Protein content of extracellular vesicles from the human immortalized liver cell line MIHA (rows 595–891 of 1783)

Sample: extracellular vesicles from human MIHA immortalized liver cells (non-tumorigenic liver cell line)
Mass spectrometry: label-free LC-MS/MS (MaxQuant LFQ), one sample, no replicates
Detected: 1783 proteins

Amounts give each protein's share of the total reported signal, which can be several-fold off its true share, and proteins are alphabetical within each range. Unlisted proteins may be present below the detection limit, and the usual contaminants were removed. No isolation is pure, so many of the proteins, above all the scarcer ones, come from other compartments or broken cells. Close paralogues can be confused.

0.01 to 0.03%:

A0A1W2PNV4 – Actin-related protein 2/3 complex subunit 1A
ACP2
ADAM9
ADK
AGRN
ALDH18A1
ALDH1B1
ANXA11
AP2A1
APLP2
ARPC3
ATP6V1B2
BCAM
BPIFB2
C4A/C4B
CALR
CAMK2D
CAPZB
CD46
CHD4
CHERP
CHST13
CLUH
CNTN1
COG1
COTL1
CPD
CUL4A
CYB5R3
DDX19A/DDX19B
DDX20
DHRS2
DHX29
DNAJC5
DNPEP
DYNC1I2
DYNLL1/DYNLL2
ECPAS
EIF2A
EIF4A2
EIF4G1
EIF5A/EIF5AL1/EIF5A2
EPHB4
EPS8L2
EXT1
F9
FEN1
FGFR4
FLOT1
FLOT2
FRAS1
GALK1
GAMT
GCLC
GDI2
GEMIN5
GID8
GLB1
GMPPB
GNAI3
GNE
GRWD1
GSPT1
GSTA3
GSTO1
GYS1
HDAC2
HGD
HNRNPC
HSPB1
IARS2
IDH2
IGFBP1
IGSF1
ILK
IST1
ITCH
ITGA2B
ITGA6
ITM2C
KPNA2
LAMTOR1
LDLR
LIMS1
LMAN1
LMAN2
MAP2K1
MAT2A
MAT2B
MCM3
MCM4
MCM7
MGAT1
MRC2
MTREX
MVD
MYG1
MYH14
MYORG
NAPA
NCOA4
NID1
NIT2
NME2/NME2P1
NOL6
NOP58
NPNT
PACSIN3
PAH
PCBP2
PCSK6
PCSK9
PCYOX1
PDCD6
PDIA6
PEBP1
PGM3
PLOD2
PLTP
PMM2
PMPCA
POLR1A
POLR1C
POR
PPAT
PRDX6
PRKAR1A
PSMA4
PSMA6
PSMA7
PSMB1
PSMB4
PSMB6
PSMD8
PSME2
PSME4
QDPR
RAB10
RANGAP1
RAP2C
RECQL
RHOB
RNF213
RPA2
RPL10
RPL13A/RPL13AP3
RPL30
RPS12
RPS18
RPS20
RRP9
RSL1D1
RTN4
SAR1A
SCAMP2
SDF4
SDHA
SEC23IP
SEC24A
SEC24D
SERINC1
SF3A3
SFN
SKIC8
SLC44A1
SNAP23
SNRNP40
SNX2
SQSTM1
SRP72
SRSF3
STX7
STXBP2
TMED10
TMEM127
TOMM34
TOP1
TRA2B
TRIM47
TSG101
TSNAX
TUBGCP2
TXN
UROD
UTRN
VAMP8
VASP
VPS28
VPS29
VTA1
WDR77
XPO7
XPR1
XRN2

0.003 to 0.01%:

ACAA1
ACTN4
ACTR1B
ANXA7
AP1B1
AP2M1
AQR
ARF4
ARFGEF2
ARHGDIA
ARPC4
ATRN
B4GALT1
BROX
BST2
C1QBP
CARM1
CD59
CD63
CLEC11A
COPS5
CSNK2A1/CSNK2A3
DDX6
DNAJB1
DNAJC3
DOCK7
DRG1
DSG2
EMG1
FABP1
FDFT1
GAK
GAL3ST1
GALNT2
GLMP
GTF3C3
HEXB
HNRNPD
HSD17B4
IL32
IL6ST
ILF2
ILF3
IPO4
LDHB
LGALS1
LYPLA1
MAN2A1
MAPK3
MAPRE1
MASP1
MSH2
MSN
MTA1
MTPN
MYO1C
NCKAP1
NDFIP1
PEF1
PFAS
PFKP
PI4K2A
PLCG1
PLXNB2
POLR1B
PREP
PSMD10
PTPRF
RAB1B
RALA
RALY
RPA1
RPL15
RPL18
RPL22
RPL7
RPS23
RPS9
SCYL1
SKIC3
SLC38A5
SLC7A1
SLC7A5
SNRPD2
SPR
STAT3
STX12
STX6
TCIRG1
TFG
TMED7
TMEM181
TNFRSF10D
TNPO1
TOLLIP
TTC38
UBA2
UMPS
VCL
VPS13D
VPS4B
XPO5
YWHAH